Serine/threonine-protein phosphatase PP1-beta catalytic subunit (PPP1CB) in Sus scrofa

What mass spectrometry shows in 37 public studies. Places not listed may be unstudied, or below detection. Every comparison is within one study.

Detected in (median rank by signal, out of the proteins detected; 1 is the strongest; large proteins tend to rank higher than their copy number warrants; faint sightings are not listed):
• artery	rank 100 of 2100 (1 study)
• stomach fundus	rank 260 of 2400 (1 study)
• jejunum (Sus scrofa domesticus with Porcine epidemic diarrhea virus)	rank 200 of 1300 (1 study)
• jejunum	rank 220 of 1300 (1 study)
• longissimus dorsi muscle	rank 480 of 5100 (1 study)
• biceps femoris muscle	rank 220 of 910 (1 study)
• triceps brachii muscle	rank 220 of 950 (1 study)
• skeletal muscle (thigh)	rank 300 of 1700 (1 study)
• duodenum	rank 440 of 3500 (1 study)
• fermented sausage (Sus scrofa with Lactococcus lactis)	rank 330 of 1900 (1 study)
• skeletal muscle (upper arm)	rank 310 of 1600 (1 study)
• adenohypophysis	rank 400 of 2600 (1 study)
• skeletal muscle	rank 340 of 1800 (4 studies, 260 to 580)
• lung	rank 600 of 4600 (1 study)
• distal colon	rank 530 of 3200 (1 study)
• stomach pylorus	rank 530 of 3000 (1 study)
• ileum	rank 580 of 3300 (1 study)
• heart	rank 380 of 1400 (1 study)
• granulosa cells	rank 620 of 3700 (2 studies, 570 to 680)
• heart left ventricle	rank 530 of 2400 (2 studies, 420 to 630)
• caudate nucleus	rank 800 of 5100 (1 study)
• pituitary gland	rank 900 of 6400 (1 study)
• heart	rank 480 of 1700 (3 studies, 480 to 610)
• pancreas	rank 920 of 6500 (2 studies, 820 to 1000)
• monocyte-derived macrophages (Sus scrofa with African swine fever virus)	rank 190 of 270 (1 study)
• proximal colon	rank 690 of 3500 (1 study)
• pancreatic ductal organoids	rank 1100 of 8300 (1 study)
• liver	rank 930 of 5600 (1 study)
• WSL cells	rank 740 of 3300 (2 studies, 700 to 790)
• lung	rank 870 of 4200 (2 studies, 740 to 1000)
• lung upper lobe	rank 800 of 2900 (1 study)
• cecum	rank 900 of 3500 (1 study)
• IPEC-J2 cells (Sus scrofa with Salmonella enterica)	rank 700 of 2100 (1 study)
• lung lower lobe	rank 870 of 3200 (1 study)
• jejunum	rank 940 of 3500 (1 study)
• cerebral cortex	rank 1100 of 4600 (1 study)
• left atrium	rank 1200 of 5200 (1 study)
• right atrium	rank 1300 of 5200 (1 study)
• IPEC-J2 cells	rank 820 of 2000 (1 study)
• right ventricle	rank 1300 of 5000 (1 study)
• airway leukocytes	rank 930 of 2400 (1 study)
• peripheral blood mononuclear cells	rank 1000 of 2800 (1 study)
• sperm	rank 840 of 1700 (1 study)
• kidney	rank 1200 of 3300 (1 study)
• muscle satellite cells	rank 1100 of 2700 (1 study)
• left ventricle	rank 1500 of 5000 (1 study)
• glomerulus	rank 840 of 1400 (1 study)
• small intestine submucosa	rank 870 of 1300 (1 study)
• breast	rank 1300 of 2200 (1 study)
• anterior pituitary cells	rank 3300 of 6400 (1 study)

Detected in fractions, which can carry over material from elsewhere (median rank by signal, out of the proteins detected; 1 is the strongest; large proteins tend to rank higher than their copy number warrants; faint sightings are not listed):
• artery, decellularized extracellular matrix	rank 120 of 2400 (1 study)